Title: Equus caballus Uncharacterized protein (RAP2C)

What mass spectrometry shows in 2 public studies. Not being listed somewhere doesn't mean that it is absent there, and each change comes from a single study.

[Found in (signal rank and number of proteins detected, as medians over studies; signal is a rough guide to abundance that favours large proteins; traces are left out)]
- superficial digital flexor tendon: no. 1200 of 4600 (1 study)
- deep digital flexor tendon: no. 1300 of 3900 (1 study)
- common digital extensor tendon: no. 1400 of 3800 (1 study)
- right ventricle: no. 2400 of 4600 (1 study)
- left ventricle: no. 2500 of 4500 (1 study)
- right atrium: no. 2700 of 4800 (1 study)
- left atrium: no. 2700 of 4500 (1 study)